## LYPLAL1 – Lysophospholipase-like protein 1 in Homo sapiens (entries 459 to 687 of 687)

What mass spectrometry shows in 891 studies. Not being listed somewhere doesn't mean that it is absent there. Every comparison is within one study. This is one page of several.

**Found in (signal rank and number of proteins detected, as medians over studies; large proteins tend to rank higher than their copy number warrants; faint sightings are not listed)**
U-937 cells	no. 3600 of 6400 (3 studies, 3400 to 3900)
head and neck squamous cell carcinoma tumor	no. 4300 of 9200 (1 study)
DKFZ-BT40 cells	no. 3300 of 5600 (1 study)
NCI-H1975 cells	no. 4000 of 7900 (1 study)
293T cells	no. 3900 of 7600 (1 study)
NT2-D1 cells	no. 3100 of 4800 (1 study)
QBI-293 cells	no. 3700 of 7000 (1 study)
oral squamous cell carcinoma	no. 3000 of 4600 (1 study)
HEL92.1.7 cells	no. 3400 of 5800 (1 study)
WaGa cells (Homo sapiens with Merkel cell polyomavirus)	no. 2900 of 4200 (1 study)
luminal progenitor cells	no. 3500 of 5800 (1 study)
skull	no. 3200 of 5100 (1 study)
foreskin fibroblasts	no. 3900 of 7200 (1 study)
A375R cells	no. 3400 of 5600 (1 study)
AsPC-1 cells	no. 3700 of 6700 (1 study)
293T cells (Homo sapiens with Severe acute respiratory syndrome coronavirus 2)	no. 4000 of 7600 (1 study)
LM3 cells	no. 3300 of 5300 (1 study)
EGI-1 cells	no. 3500 of 5800 (1 study)
vertebra	no. 3500 of 5700 (1 study)
MRC-5 cells (Homo sapiens with Simian adenovirus Y25 with Severe acute respiratory syndrome coronavirus 2)	no. 3500 of 5900 (1 study)
A549-ACE2 cells	no. 3500 of 5700 (2 studies, 3400 to 3500)
MRC-5 cells	no. 3500 of 5900 (1 study)
HFFF2 cells	no. 3800 of 6700 (1 study)
dermal microvascular endothelial cells	no. 3800 of 6700 (2 studies, 3600 to 3900)
MDA-MB-231-LM2 cells	no. 3500 of 5600 (1 study)
OCI-Ly1 cells	no. 4100 of 7900 (1 study)
Mono-Mac-6 cells	no. 3600 of 6000 (1 study)
A549-ACE2 cells (Homo sapiens with Severe acute respiratory syndrome coronavirus 2)	no. 3300 of 5200 (3 studies, 2900 to 3500)
SK-MEL-147 cells	no. 4200 of 8000 (1 study)
143B cells	no. 3200 of 4500 (1 study)
RS4;11 cells	no. 3600 of 5800 (1 study)
enteroids	no. 3700 of 6300 (1 study)
MM6 cells	no. 3600 of 5900 (1 study)
synovial fibroblasts	no. 3600 of 6000 (1 study)
RCC4 cells	no. 3800 of 6300 (1 study)
hepatic stellate cells	no. 3800 of 6400 (1 study)
cholangiocytes	no. 4100 of 7500 (1 study)
HFFF-TERT fibroblasts (Homo sapiens with Human betaherpesvirus 5)	no. 4200 of 7800 (1 study)
jejunal enteroids	no. 3900 of 6700 (1 study)
HFFF2 cells (Homo sapiens with Human betaherpesvirus 5)	no. 4000 of 6800 (1 study)
KG-1a cells	no. 3700 of 6000 (1 study)
IGROV1 cells	no. 3500 of 5200 (1 study)
HL-60 cells	no. 3600 of 5700 (3 studies, 2900 to 3700)
hTERT RPE-1 cells	no. 4100 of 7100 (3 studies, 2500 to 4700)
CD4+ T cells	no. 4200 of 7700 (2 studies)
A549 cells (Homo sapiens with Human adenovirus C serotype 5)	no. 3600 of 5600 (1 study)
NB4 cells	no. 3700 of 6000 (1 study)
pelvis	no. 3600 of 5400 (1 study)
SUM159PT cells	no. 3700 of 5600 (5 studies, 2400 to 4100)
glioblastoma cells	no. 4200 of 7200 (3 studies, 2000 to 5500)
prefrontal cortex	no. 4500 of 8500 (1 study)
TEX cells	no. 4000 of 6800 (1 study)
H1299 cells	no. 4300 of 7500 (2 studies, 4000 to 4600)
LM2 cells	no. 4200 of 7100 (1 study)
JeKo-1 cells	no. 3700 of 5500 (1 study)
BLM cells	no. 4400 of 7700 (1 study)
SK-BR-3 cells	no. 3700 of 5600 (1 study)
cultured breast cell line	no. 4200 of 6900 (1 study)
UT-7 cells	no. 3900 of 5900 (1 study)
mesenchymal stem cells	no. 4400 of 7500 (1 study)
A673 cells	no. 4000 of 6300 (1 study)
A549-ACE2 cells (Homo sapiens with Severe acute respiratory syndrome-related coronavirus)	no. 3800 of 5700 (1 study)
PL-21 cells	no. 3900 of 5700 (1 study)
fibroblasts	no. 4200 of 6800 (1 study)
EOL-1 cells	no. 4000 of 5900 (1 study)
SET-2 cells	no. 4000 of 5900 (1 study)
bone marrow mesenchymal stromal cells	no. 4000 of 5800 (1 study)
metastatic pancreatic ductal adenocarcinoma tumor	no. 4400 of 7000 (1 study)
HUVEC-CS cells	no. 4100 of 5900 (1 study)
ML-2 cells	no. 4000 of 5800 (1 study)
NCI-H292 cells	no. 4100 of 6000 (1 study)
fibroblasts (Homo sapiens with human cytomegalovirus)	no. 4300 of 6600 (1 study)
1321N1 cells	no. 5600 of 11000 (1 study)
SU.86.86 cells	no. 4800 of 7900 (1 study)
SW1990 cells	no. 4600 of 7000 (1 study)
mammary xenograft tumor (Homo sapiens with Mus musculus)	no. 4900 of 8100 (1 study)
embryoid bodies	no. 4600 of 7200 (1 study)
fibroblasts (Homo sapiens with Human betaherpesvirus 5)	no. 4600 of 6900 (1 study)
HMC3 cells	no. 5100 of 8200 (1 study)
RC-K8 cells	no. 5000 of 7800 (1 study)
HFFF-TERT fibroblasts (Homo sapiens with human cytomegalovirus)	no. 4900 of 7300 (1 study)
iPSC-derived neuronal cells	no. 5200 of 7600 (1 study)
NALM-6 cells	no. 5500 of 8100 (1 study)
KBM-7 cells	no. 5300 of 7500 (1 study)
JJN-3 cells	no. 5800 of 8400 (1 study)

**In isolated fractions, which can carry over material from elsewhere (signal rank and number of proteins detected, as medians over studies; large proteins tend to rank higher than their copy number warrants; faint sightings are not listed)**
LNCaP cells, extracellular vesicles	no. 400 of 3800 (1 study)
cerebral cortex, sarkosyl-insoluble fraction	no. 370 of 1800 (1 study)
MIA PaCa-2 cells, soluble fraction	no. 510 of 2000 (1 study)
retina, lysis buffer extract	no. 880 of 4400 (1 study)
K562 cells, mitochondria soluble fraction	no. 640 of 2200 (1 study)
spinal cord, synaptoneurosomes	no. 1100 of 5500 (1 study)
PC-3 cells, extracellular vesicles	no. 900 of 3600 (1 study)
retinal pigment epithelium, mitochondria-enriched fraction	no. 1000 of 4100 (1 study)
angular gyrus, sarkosyl-insoluble fraction	no. 1600 of 7500 (1 study)
K562 cells, NP-40-soluble fraction	no. 1400 of 5400 (1 study)
HEK293F cells, cytoplasm	no. 1500 of 5700 (1 study)

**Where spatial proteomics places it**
mitochondrion (UniProt gives cytoplasm and cytosol)	Flp-In 293 cells, HEK293 cells, SGBS adipocytes
cytosol, including cytoskeleton	HCC827 cells, MCF7 cells

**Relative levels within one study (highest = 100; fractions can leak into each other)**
biliary tract cancer cell lines 100, pleura cancer cell lines 95, prostate cancer cell lines 69, haematopoietic and lymphoid cancer cell lines 64, down to endometrium cancer cell lines 12
T47D cells 100, MDA-MB-157 cells 91, HCC1419 cells 80, HCC38 cells 79, down to CAL-51 cells 34
hepatocytes 100, liver sinusoidal endothelial cells 13, hepatic stellate cells 8, Kupffer cells 6
embryoid bodies 100, foreskin fibroblasts 74, embryonic stem cells 48
SKM-1 cells 100, SD-1 cells 90, SIG-M5 cells 84, KG-1 cells 79, down to ML-2 cells 34
SH-4 cells 100, A375 cells 98, SK-MEL-3 cells 91, SK-MEL-1 cells 66, down to RPMI-7951 cells 44
MN-60 cells 100, COG-LL-355h cells 70, SUP-B15 cells 68, MHH-CALL-3 cells 64, down to HAL-01 cells 33
TT cells 100, COR-L24 cells 62, KYSE-270 cells 42, SU.86.86 cells 22
adipocytes 100, white adipose tissue 65, stromal vascular fraction 35
SNU-182 cells 100, PLC/PRF/5 cells 32, Hep3B cells 31, HuH-6 cells 29, down to HLE cells 15
K562 cells 100, Jurkat cells 83, SK-MEL-2 cells 80, LPS141 cells 51, down to A431 cells 37
Panc 10.05 cells 100, PANC-1 cells 89, HPAC cells 80, MIA PaCa-2 cells 45, down to SW1990 cells 19
LNCaP cells 100, RKO cells 20, Jurkat cells 20, HepG2 cells 18, down to K562 cells 1
SNU-182 cells 100, PLC/PRF/5 cells 32, Hep3B cells 32, Huh-6 cells 29, down to HLE cells 15
ES-2 cells 100, IGROV1 cells 40, CaOV3 cells 32, SK-OV-3 cells 31
fractions of neural stem cells: whole 100, cytosol 90, nucleus 33
MCF10A cells 100, BT-549 cells 3, MDA-MB-231 cells 3
fractions of MDA-MB-231 cells: motile vesicles 100, small extracellular vesicles 51, blebbisomes 41, large extracellular vesicles 20

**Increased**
gemcitabine (20 nM, 24 h) vs untreated [human A375 melanoma cells]: 1.6× (n=3)
PR8 virus with NS1 F103/M106 infection vs mock [human A549 cells]: 1.7× (n=6)
RTCB knockout vs non-targeting control, both pre-treated with interferon alpha [human A549 lung adenocarcinoma cells pre-treated with interferon alpha]: 1.6× (n=4)
day 120 vs day 0 of differentiation [human cerebral organoids derived from stem cells]: 1.4× (n=4)
cortical organoids (IDMA medium) vs undifferentiated iPSCs [10-week cortical organoids differentiated from human induced pluripotent stem cells vs human induced pluripotent stem cells (UCLiOO017-A-1 line)]: 3× (n=3)
cortical organoids (BrainPhys medium) vs undifferentiated iPSCs [10-week cortical organoids differentiated from human induced pluripotent stem cells vs human induced pluripotent stem cells (UCLiOO017-A-1 line)]: 2× (n=3)
Torin vs DMSO [cultured human cells (FamC set)]: 1.5× (n=4)
60 days of differentiation vs undifferentiated stem cells [human neocortex-derived neuroepithelial stem cell cultures]: 1.9× (n=3)
90 days of differentiation vs undifferentiated stem cells [human neocortex-derived neuroepithelial stem cell cultures]: 2.3× (n=3)
120 days of differentiation vs undifferentiated stem cells [human neocortex-derived neuroepithelial stem cell cultures]: 2.4× (n=2)
rosiglitazone vs solvent control [adipocytes differentiated in culture from stromal vascular fraction cells of human subcutaneous adipose tissue]: 2.8× (n=7)
embryoid body differentiation vs undifferentiated stem cells [embryoid bodies differentiated from human HS980 embryonic stem cells vs human HS980 embryonic stem cells]: 2× (n=3)
doxycycline-induced EWSR1-FLI1 knockdown vs untreated [human EW-1 Ewing sarcoma cells with doxycycline-inducible EWSR1-FLI1 shRNA]: 1.8× (n=3)
5 µM DDI199 (48 h) vs untreated [patient-derived GNS166 glioma stem cells]: 8.2× (n=3)
gefitinib-resistant HCC827/GR vs parental HCC827 [human HCC827 lung adenocarcinoma cells]: 1.7× (n=3)
LYN knockout vs wild type [secreted proteins in serum-free conditioned medium of human HS-5 bone marrow stromal cells]: quantified only in LYN KO (n=3)
PHD2 and GSTP1 double knockout vs control [human HT29 colorectal cancer cells]: 1.8× (n=3)
day 7 vs day 0 of differentiation [human imBMEP-A immortalized bone marrow erythroid progenitor cells]: 3× (n=8)
replicative senescent vs proliferative [NP-40-insoluble fraction of human IMR90 lung fibroblasts]: 1.5× (n=4)
replicative senescent vs proliferative, both ATP-supplemented [NP-40-soluble fraction of human IMR90 lung fibroblasts]: 1.5× (n=4)
Inflachromene (5 days) vs untreated [proliferative early-passage human IMR90 lung fibroblasts]: 2.2× (n=3)
serum starvation (0.01% FBS, 1 day) vs complete medium [proliferative early-passage human IMR90 lung fibroblasts]: 1.6× (n=3)
induced hepatocytes vs iPSCs, both control [induced hepatocytes differentiated from human iPSCs in culture vs human induced pluripotent stem cells]: 2.1× (n=5)
Ngn2-induced neurons (18 days) vs hiPSCs [human hiPSC-derived Ngn2-induced neurons vs human hiPSCs]: 1.6× (n=2)
day 1 vs day 0 of neuronal differentiation [H9 human embryonic stem cells differentiating into induced neurons by NGN2 induction]: 1.4× (n=2)
day 2 vs day 0 of neuronal differentiation [H9 human embryonic stem cells differentiating into induced neurons by NGN2 induction]: 1.5× (n=2)
day 4 vs day 0 of neuronal differentiation [H9 human embryonic stem cells differentiating into induced neurons by NGN2 induction]: 2.2× (n=2)
day 6 vs day 0 of neuronal differentiation [H9 human embryonic stem cells differentiating into induced neurons by NGN2 induction]: 2.1× (n=2); this study has 3 more such comparisons
day 7 of neuronal induction vs undifferentiated iPSCs [human iPSC-derived cells carrying doxycycline-inducible NGN2, cultured feeder-free]: 1.7× (n=3)
day 14 of neuronal induction vs undifferentiated iPSCs [human iPSC-derived cells carrying doxycycline-inducible NGN2, cultured feeder-free]: 1.6× (n=3)
day 60 vs day 5 of maturation, wild type [human iPSC-derived cardiomyocytes]: 4.7× (n=3)
day 17 of differentiation vs day 0 [human induced pluripotent stem cells differentiated into keratinocytes in culture]: 2.1× (n=5)
differentiation day 3 (72 h) vs proliferating myoblasts (day -1) [immortalized human KM155C25 skeletal muscle satellite cells]: 1.4× (n=3)
differentiation day 4 (96 h) vs proliferating myoblasts (day -1) [immortalized human KM155C25 skeletal muscle satellite cells]: 1.5× (n=3)
liver metastasis vs normal adjacent colon mucosa [liver tissue of patients with metastatic colorectal cancer vs colon tissue of patients with metastatic colorectal cancer]: 2.5× (n=4)
10 nM R1881 vs ethanol vehicle [human LNCaP cells grown in charcoal-stripped serum medium]: 1.6× (n=3)
palbociclib (7 days) vs DMSO, in serum-containing medium [human MDA-MB-231 breast cancer cells]: 1.9× (n=2)
palbociclib (7 days) vs DMSO, serum-free medium for the last 24 h [human MDA-MB-231 breast cancer cells]: 1.9× (n=3)
ALKAL2 with lorlatinib vs ALKAL2 alone, 24 h [human NB1 neuroblastoma cells]: 1.3× (n=2)
acinar cell carcinoma vs normal [formalin-fixed paraffin-embedded pancreas tissue from people]: 1.8× (n=9)
5 uM brequinar (7 days) vs DMSO [human PaTu-8902 pancreatic cancer cells]: 1.4× (n=3)
cisplatin-induced drug-resistant cells vs parental [single human PC3 prostate cancer cells]: 1.7× (n=72)
ZNF217 knockout vs wild type [human RC-K8 lymphoma cell clones]: 1.4× (n=4)
day 8 vs day 0 of neuronal induction, 2D culture [human ReNcell neural stem cells differentiated into neurons]: 2× (n=2)
day 18 vs day 0 of neuronal induction, 2D culture [human ReNcell neural stem cells differentiated into neurons]: 2.1× (n=2)
day 3 vs day 0 of neuronal induction, 3D culture [human ReNcell neural stem cells differentiated into neurons]: 1.4× (n=2)
day 8 vs day 0 of neuronal induction, 3D culture [human ReNcell neural stem cells differentiated into neurons]: 1.5× (n=2)
differentiated vs undifferentiated, wild type [human SH-SY5Y neuroblastoma cells]: 1.7× (n=3)
differentiation for 10 days vs undifferentiated, wild type [human SH-SY5Y neuroblastoma cells]: 2.6× (n=3)
DOT1L inhibitor plus EZH2 inhibitor vs DMSO [human SU-DHL-6 diffuse large B cell lymphoma cells]: 1.5× (n=4)
semantic dementia vs non-demented controls [laser-microdissected grey matter of temporal cortex from human post-mortem brain]: 1.5× (n=22)
PMA-differentiated M0 macrophages vs undifferentiated THP-1 monocytes [PMA-differentiated human THP-1 macrophages vs human THP-1 cells]: 2.1× (n=3)
2% DMSO vs N2B27 medium without DMSO [human naive pluripotent stem cells differentiated in 2D culture toward trophectoderm]: 1.7×
32 °C vs 37 °C in non-silencing control cells [human U-2 OS osteosarcoma cells]: 1.6× (n=4)
DON plus prostratin vs untreated [human U937 promonocytic cells]: 1.4× (n=3)
TBXT-inhibiting DARPin D4 vs control DARPin E3_5, both with IGFBP3 knockout [human UM-Chor1 chordoma cells expressing Cas9]: 1.6× (n=3)
reconditioning with whole blood vs decellularized [tissue-engineered human veins]: 2.1× (n=15)
100 mM ethanol for 48 h vs untreated [human VL-17A cells (HepG2 derivative overexpressing alcohol dehydrogenase and CYP2E1)]: 1.6× (n=5)

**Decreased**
22Rv1 prostate cancer cells vs benign RWPE-1 cells, both in MEM [human 22Rv1 prostate cancer cells vs human RWPE-1 benign prostate epithelial cells]: 2.4× (n=3)
PTGES3 CRISPRi knockdown vs control sgRNA [human 22Rv1 prostate cancer cells expressing CRISPRi]: 2.3× (n=3)
NS1 G184R vs NS1 G184 virus (dsRNA-binding mutant, F103/M106 background) [human A549 cells]: 1.6× (n=6)
term vs second trimester gestation [extracellular vesicles isolated from human amniotic fluid]: 2.3× (n=6)
Alzheimer's disease vs age-matched controls [angular gyrus of human brain, sarkosyl-insoluble fraction]: 2.2× (n=44)
EBV infection (2 days) vs uninfected [primary B cells isolated from human peripheral blood and cultured]: 1.5× (n=3)
EBV infection (4 days) vs uninfected [primary B cells isolated from human peripheral blood and cultured]: 2.3× (n=3)
EBV infection (7 days) vs uninfected [primary B cells isolated from human peripheral blood and cultured]: 2.4× (n=3)
EBV infection (14 days) vs uninfected [primary B cells isolated from human peripheral blood and cultured]: 1.9× (n=3)
EBV infection (28 days) vs uninfected [primary B cells isolated from human peripheral blood and cultured]: 1.6× (n=3)
BT-549 triple-negative breast cancer cells vs non-tumorigenic MCF-10A cells [human BT-549 breast cancer cells vs human MCF-10A breast epithelial cells]: 24× (n=9)
chronic heat stress 39 °C for 4 days vs 37 °C, wild type [human HEK293T cells]: 1.5× (n=3)
abasic-modified miR-34a vs negative control siRNA [human HEK293T cells]: 1.3× (n=5)
FAM134A/B/C, TEX264 and CCPG1 quintuple knockout vs wild type [day-12 induced neurons derived from human H9 embryonic stem cells]: 1.4× (n=3)
day 28 of neuronal differentiation vs undifferentiated iPSCs [human KOLF2.1J iPSCs differentiated into neurons in culture]: 2.4× (n=5)
day 4 of differentiation vs day 0 iPSCs [human Ff-I01 iPSCs differentiated into hepatocyte-like cells in 2D culture]: 1.5× (n=2)
day 7 of differentiation vs day 0 iPSCs [human Ff-I01 iPSCs differentiated into hepatocyte-like cells in 2D culture]: 1.6× (n=3)
chromophobe renal cell carcinoma tumour vs adjacent healthy kidney tissue [adjacent non-tumour kidney tissue from patients with chromophobe renal cell carcinoma]: 1.9× (n=10)
day 34 vs day 22 of differentiation [kidney organoids differentiated from human induced pluripotent stem cells]: 2.5× (n=3)
large cell neuroendocrine carcinoma vs adenocarcinoma [early-stage non-small cell lung cancer tumours]: 1.4× (n=10)
long-term estrogen-deprived (LTED) vs parental, both serum-starved and unstimulated [human MCF7 breast cancer cells]: 1.8× (n=3)
long-term estrogen-deprived (LTED) cells in their own estrogen-free medium vs parental cells in normal medium [human MCF7 breast cancer cells]: 1.7× (n=3)
long-term estrogen deprivation vs parental regular medium [human MCF7 breast cancer cells]: 1.6× (n=3)
MDA-MB-231 triple-negative breast cancer cells vs non-tumorigenic MCF-10A cells [human MDA-MB-231 breast cancer cells vs human MCF-10A breast epithelial cells]: 25× (n=9)
wild-type COX4I1 cDNA vs empty vector [mitochondria isolated from COX4I1-knockout human MOLM-13 leukemia cells]: 1.4× (n=3)
PC3 prostate cancer cells vs benign RWPE-1 cells, both in MEM [human PC3 prostate cancer cells vs human RWPE-1 benign prostate epithelial cells]: 2.5× (n=3)
48 h after enzymatic dissociation vs undissociated monolayer [human induced pluripotent stem cell-derived retinal pigment epithelium monolayers]: 1.4× (n=3)
retinoic acid (7 days) vs vehicle [human SH-SY5Y neuroblastoma cells]: quantified only in vehicle 7 d (n=3)

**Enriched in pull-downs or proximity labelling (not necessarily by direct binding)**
AGT-Mi-expressing cells vs untransfected cells, anti-AGT pull-down [anti-AGT immunoprecipitates from human HEK293 cells]: 3.5× (n=3)
GTPBP8-BirA* vs mitochondrial targeting sequence-BirA* control [streptavidin pull-downs of biotinylated proteins from mitochondria of human HEK293 Flp-In T-REx cells expressing BirA* fusions]: 5.1× (n=3)
GTPBP8 S124A-BirA* vs mitochondrial targeting sequence-BirA* control [streptavidin pull-downs of biotinylated proteins from mitochondria of human HEK293 Flp-In T-REx cells expressing BirA* fusions]: 3.2× (n=3)
APEX2-ULK1 vs APEX2 alone, both with FIP200 siRNA [APEX2 proximity-labelling streptavidin pull-downs from human HEK293 Flp-In T-REx cells]: 2.8× (n=3)
MTS-APEX2 labelling pull-down vs negative control [streptavidin pull-downs of biotin-labelled proteins from human HEK293 cells expressing mitochondrial matrix-targeted APEX2]: quantified only in MTS-APEX2 (n=3)
FLAG-USP19 pull-down vs FLAG-MXRA8 pull-down [anti-FLAG pull-downs from human HEK293T cells]: quantified only in USP19 bait (n=4)
3D spheres enriched for cancer stem cells vs adherent 2D culture [primary high-grade serous ovarian cancer cells derived from patient ascites and cultured ex vivo]: 2.1× (n=10)
APEX2-ULK1 wild type vs APEX2 alone, both tethered to mitochondria [APEX2 proximity-labelling streptavidin pull-downs from human U2OS Flp-In T-REx cells expressing mitochondria-anchored FRB-FIS1]: 3.5× (n=3)

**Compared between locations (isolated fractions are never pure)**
primary adipocytes vs stromal vascular fraction [Homo sapiens]: 2.8× higher (n=7)
density fraction 7 (mitochondria-enriched EVs) vs fraction 4 (endo-lysosomal-enriched EVs) [extracellular vesicles isolated by density gradient from postmortem brain tissue of individuals with Alzheimer's disease]: 2.1× higher (n=8)
density fraction 8 vs fraction 1 [extracellular vesicles isolated by density gradient from postmortem brain tissue of individuals with Alzheimer's disease]: 5.6× higher (n=5)
fibroblastic foci vs IPF alveoli [laser-capture microdissected formalin-fixed lung tissue from humans]: 14× lower (n=12)
fibroblasts vs iPSCs [Homo sapiens]: 1.3× higher (n=3)
foreskin fibroblasts vs H9 embryonic stem cells [Homo sapiens]: 1.4× higher (n=3)
foreskin fibroblasts vs HS980 embryonic stem cells [Homo sapiens]: 1.5× higher (n=3)
nuclear fraction vs cytoplasmic fraction [Homo sapiens HEK293F cells]: 5.2× lower (n=4)
hepatic stellate cells vs hepatocytes [Homo sapiens]: 11× lower (n=3)
hiPS cells vs HEK293 cells, both carrying inducible KRAB-dCas9 [Homo sapiens]: 7.9× lower (n=3)
liver sinusoidal endothelial cells vs hepatocytes [Homo sapiens]: 7.3× lower (n=3)
MoVes vs small EVs [extracellular vesicles from human MDA-MB-231 breast cancer cells]: 2× higher (n=3)
nucleus vs whole cell input [human neural stem cells]: 2.9× lower (n=4)
nucleus vs cytosol [human neural stem cells]: 2.7× lower (n=4)
ductal organoids vs exocrine tissue [Homo sapiens]: 2.6× lower (n=2)
RKO cells vs iPSCs [Homo sapiens]: 1.4× higher (n=3)
whole adipose tissue vs stromal vascular fraction [Homo sapiens]: 1.7× higher (n=7)
white matter vs cortex in control brain [laser-microdissected formalin-fixed post-mortem human brain tissue]: 2.3× higher (n=3)

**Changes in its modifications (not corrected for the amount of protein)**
Y58 phosphorylation (Q5VWZ2): DYRK1B-SFB overexpression (doxycycline, 36 h) vs DYRK1B control line [human RPE1 epithelial cells]: 1.3× lower (n=2)